# Aeromonas rivuli cell proteome on chitin compared with glucose

Chitin is a polymer of N-acetylglucosamine (GlcNAc) that forms arthropod exoskeletons and fungal cell walls. Aeromonas rivuli was grown in M9 minimal medium on either glucose or amorphous chitin, which the authors describe as its sole carbon and nitrogen source. Whole-cell proteomes were compared at the growth plateau. To use chitin, bacteria break it down with secreted chitinases and hexosaminidases, take up GlcNAc through a PTS transporter, and then deacetylate and deaminate it to fructose-6-phosphate, which releases ammonia.

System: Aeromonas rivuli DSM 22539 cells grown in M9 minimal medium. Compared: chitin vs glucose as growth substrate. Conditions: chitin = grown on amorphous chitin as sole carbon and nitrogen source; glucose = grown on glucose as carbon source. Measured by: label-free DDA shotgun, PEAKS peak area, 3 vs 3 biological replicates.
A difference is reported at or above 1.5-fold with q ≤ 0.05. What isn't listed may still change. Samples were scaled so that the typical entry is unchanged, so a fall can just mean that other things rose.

Of 1022 proteins tested, 82 were higher and 32 lower in “chitin” than in “glucose”.

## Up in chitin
  WP_042041295.1 acetate--CoA ligase; 110-fold, 3/3 agree
  WP_042039725.1 glucosamine-6-phosphate deaminase; 82-fold, 3/3 agree
  WP_042043172.1 hydrolase; 65-fold, 3/3 agree
  WP_224432025.1 DUF2950 domain-containing protein; 51-fold, 3/3 agree
  WP_042039726.1 N-acetylglucosamine-6-phosphate deacetylase; 44-fold, 3/3 agree
  WP_042043473.1 TlpA family protein disulfide reductase; 42-fold, 3/3 agree
  WP_042039922.1 cytochrome c4; 40-fold, 3/3 agree
  WP_042043175.1 hydrolase; 29-fold, 3/3 agree
  WP_224430795.1 arylsulfatase; 26-fold, 3/3 agree
  WP_042040683.1 amino acid ABC transporter substrate-binding protein; 24-fold, 3/3 agree
  WP_042044311.1 phosphoenolpyruvate carboxykinase (ATP); 24-fold, 3/3 agree
  WP_042043442.1 glycerol-3-phosphate dehydrogenase; 22-fold, 3/3 agree
  WP_224432438.1 NAD-dependent malic enzyme; 22-fold, 3/3 agree
  WP_042041615.1 purine-nucleoside phosphorylase; 21-fold, 3/3 agree
  WP_224433035.1 assimilatory sulfite reductase (NADPH) flavoprotein subunit; 20-fold, 3/3 agree
  WP_042043437.1 glycerol kinase GlpK; 17-fold, 3/3 agree
  WP_042043953.1 lipase; 17-fold, 3/3 agree
  WP_198135239.1 amino acid ABC transporter ATP-binding protein; 16-fold, 3/3 agree
  WP_224431664.1 branched-chain amino acid ABC transporter substrate-binding protein; 16-fold, 3/3 agree
  WP_042040948.1 assimilatory sulfite reductase (NADPH) flavoprotein subunit; 16-fold, 3/3 agree
  WP_042043684.1 NADH-quinone oxidoreductase subunit NuoF; 16-fold, 2/2 agree
  WP_042039724.1 N-acetylglucosamine-specific PTS transporter subunit IIBC; 15-fold, 3/3 agree
  WP_224431328.1 alkaline phosphatase family protein; 14-fold, 3/3 agree
  WP_042041520.1 lipoprotein; 14-fold, 3/3 agree
  WP_224432026.1 DUF3300 domain-containing protein; 13-fold, 3/3 agree
  WP_042044111.1 c-type cytochrome; 12-fold, 3/3 agree
  WP_224430700.1 M35 family metallo-endopeptidase; 12-fold, 3/3 agree
  WP_042041892.1 ubiquinol-cytochrome c reductase iron-sulfur subunit; 11-fold, 3/3 agree
  WP_042043915.1 uridine phosphorylase; 10-fold, 3/3 agree
  WP_042041457.1 DsbA family protein; 9.2-fold, 3/3 agree
  WP_042040595.1 acyl-CoA dehydrogenase; 8.9-fold, 3/3 agree
  WP_224431661.1 lipase; 8.4-fold, 3/3 agree
  WP_224431705.1 branched-chain amino acid transaminase; 8.3-fold, 3/3 agree
  WP_042041738.1 bacterioferritin; 6.8-fold, 3/3 agree
  WP_224432577.1 glutamine--tRNA ligase; 6.7-fold, 3/3 agree
  WP_042039819.1 succinate dehydrogenase flavoprotein subunit; 6.7-fold, 3/3 agree
  WP_224430921.1 TetR/AcrR family transcriptional regulator; 6.4-fold, 3/3 agree
  WP_005896890.1 succinate dehydrogenase hydrophobic membrane anchor protein; 5.6-fold, 3/3 agree
  WP_005900347.1 type II 3-dehydroquinate dehydratase; 5.2-fold, 3/3 agree
  WP_042039820.1 succinate dehydrogenase iron-sulfur subunit; 5-fold, 3/3 agree
  WP_017411392.1 alkyl hydroperoxide reductase subunit C; 5-fold, 3/3 agree
  WP_042042380.1 CBS domain-containing protein; 4.9-fold, 3/3 agree
  WP_042042533.1 glutamine synthetase family protein; 4.8-fold, 3/3 agree
  WP_224431899.1 cytochrome c1; 4.8-fold, 3/3 agree
  WP_042039880.1 BMP family ABC transporter substrate-binding protein; 4.7-fold, 3/3 agree
  WP_042043482.1 ABC transporter substrate-binding protein; 4.3-fold, 3/3 agree
  WP_042040087.1 TAXI family TRAP transporter solute-binding subunit; 4.1-fold, 3/3 agree
  WP_224431937.1 dihydrolipoyl dehydrogenase; 4-fold, 3/3 agree
  WP_042039826.1 succinate--CoA ligase subunit alpha; 4-fold, 3/3 agree
  WP_042041308.1 ABC transporter substrate-binding protein; 3.2-fold, 3/3 agree

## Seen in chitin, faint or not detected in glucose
  WP_224430590.1 cation acetate symporter; 3/3 replicates
  WP_042041499.1 ABC transporter substrate-binding protein; 3/3 replicates
  WP_042040195.1 glycosyl hydrolase family 18 protein; 3/3 replicates
  WP_042044115.1 ADP-glyceromanno-heptose 6-epimerase; 3/3 replicates
  WP_224430578.1 CoA-acylating methylmalonate-semialdehyde dehydrogenase; 3/3 replicates
  WP_042039723.1 beta-N-acetylhexosaminidase; 3/3 replicates
  WP_224432999.1 isovaleryl-CoA dehydrogenase; 3/3 replicates
  WP_224431730.1 Ig-like domain-containing protein; 3/3 replicates
  WP_050720192.1 DUF485 domain-containing protein; 3/3 replicates
  WP_042041605.1 DUF4426 domain-containing protein; 3/3 replicates
  WP_224432421.1 family 20 glycosylhydrolase; 3/3 replicates
  WP_224430757.1 glycerophosphodiester phosphodiesterase; 3/3 replicates
  WP_042041350.1 response regulator; 3/3 replicates
  WP_042041582.1 TRAP transporter substrate-binding protein; 3/3 replicates
  WP_042044248.1 AI-2E family transporter; 3/3 replicates
  WP_224432324.1 methyl-accepting chemotaxis protein; 3/3 replicates
  WP_224432515.1 DUF1428 domain-containing protein; 3/3 replicates
  WP_224431795.1 urocanate hydratase; 3/3 replicates
  WP_224430580.1 enoyl-CoA hydratase-related protein; 3/3 replicates
  WP_042043302.1 alpha-ketoacid dehydrogenase subunit beta; 3/3 replicates
  WP_042040047.1 formimidoylglutamase; 3/3 replicates
  WP_224430573.1 SDR family oxidoreductase; 3/3 replicates
  WP_224432281.1 autotransporter domain-containing protein; 3/3 replicates
  WP_042040046.1 urocanate hydratase; 3/3 replicates
  WP_042041498.1 ABC transporter permease; 3/3 replicates
  WP_224431099.1 PilO family type IV pilus biogenesis protein TapO; 3/3 replicates
  WP_042041768.1 dihydroneopterin aldolase; 3/3 replicates
  WP_224432424.1 ABC transporter ATP-binding protein; 3/3 replicates
  WP_224430904.1 hypothetical protein; 3/3 replicates
  WP_224431101.1 pilus assembly protein PilM; 3/3 replicates
  WP_224431450.1 agmatine deiminase family protein; 3/3 replicates
  WP_224430529.1 exodeoxyribonuclease I; 3/3 replicates

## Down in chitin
  WP_042040666.1 DUF2498 family protein; 74-fold, 2/2 agree
  WP_042041139.1 acetate kinase; 50-fold, 2/2 agree
  WP_198135265.1 formate C-acetyltransferase; 49-fold, 3/3 agree
  WP_005904813.1 P-II family nitrogen regulator; 44-fold, 2/2 agree
  WP_042042866.1 B3/4 domain-containing protein; 33-fold, 2/2 agree
  WP_224430556.1 type VI secretion system membrane subunit TssM; 23-fold, 2/2 agree
  WP_042040941.1 trifunctional transcriptional regulator/proline dehydrogenase/L-glutamate gamma-semialdehyde dehydrogenase; 15-fold, 2/2 agree
  WP_042042451.1 carboxy terminal-processing peptidase; 13-fold, 3/3 agree
  WP_224431040.1 PTS glucose transporter subunit IIBC; 13-fold, 3/3 agree
  WP_042044418.1 HTH-type transcriptional regulator Cbl; 13-fold, 3/3 agree
  WP_224431881.1 methyl-accepting chemotaxis protein; 12-fold, 2/2 agree
  WP_224431527.1 2-hydroxyacid dehydrogenase; 12-fold, 2/2 agree
  WP_042042917.1 orotidine-5'-phosphate decarboxylase; 12-fold, 2/2 agree
  WP_042040853.1 tryptophan--tRNA ligase; 11-fold, 2/2 agree
  WP_042039919.1 shikimate dehydrogenase; 10-fold, 2/2 agree
  WP_224431637.1 tRNA uridine-5-carboxymethylaminomethyl(34) synthesis enzyme MnmG; 10-fold, 2/2 agree
  WP_042039784.1 MotA/TolQ/ExbB proton channel family protein; 9.8-fold, 3/3 agree
  WP_042039999.1 SDR family oxidoreductase; 9.6-fold, 3/3 agree
  WP_042039899.1 glutamine amidotransferase; 9.2-fold, 3/3 agree
  WP_224430609.1 5-methyltetrahydropteroyltriglutamate--homocysteine S-methyltransferase; 8.9-fold, 3/3 agree
  WP_224430650.1 purine nucleoside phosphoramidase; 8.9-fold, 3/3 agree
  WP_042040826.1 autonomous glycyl radical cofactor GrcA; 8.5-fold, 2/2 agree
  WP_042043464.1 maltose ABC transporter permease MalF; 8.1-fold, 2/2 agree
  WP_042039498.1 adenylosuccinate lyase; 7.8-fold, 3/3 agree
  WP_042043982.1 Hsp20 family protein; 7.2-fold, 3/3 agree
  WP_042044114.1 TetR/AcrR family transcriptional regulator; 7.2-fold, 3/3 agree
  WP_005892521.1 biopolymer transporter ExbD; 5.2-fold, 3/3 agree
  WP_042044307.1 GspD family T2SS secretin variant ExeD; 5-fold, 3/3 agree
  WP_224432150.1 methionine ABC transporter ATP-binding protein MetN; 4.7-fold, 3/3 agree
  WP_224432140.1 phosphoribosylaminoimidazolesuccinocarboxamide synthase; 4.7-fold, 3/3 agree
  WP_042042644.1 2 3-bisphosphoglycerate-independent phosphoglycerate mutase; 4.3-fold, 3/3 agree
  WP_042042199.1 penicillin-binding protein activator LpoB; 4-fold, 3/3 agree

The GlcNAc catabolic route is induced on chitin: the GlcNAc-specific PTS transporter, N-acetylglucosamine-6-phosphate deacetylase and glucosamine-6-phosphate deaminase all rise strongly, and a GH18 chitinase, a beta-N-acetylhexosaminidase and a family 20 glycosylhydrolase were detected only on chitin. On glucose, the glucose PTS transporter, acetate kinase and formate C-acetyltransferase are higher, consistent with fermentative overflow metabolism. Acetate-CoA ligase and PEP carboxykinase rise on chitin, which points to acetate assimilation and gluconeogenesis.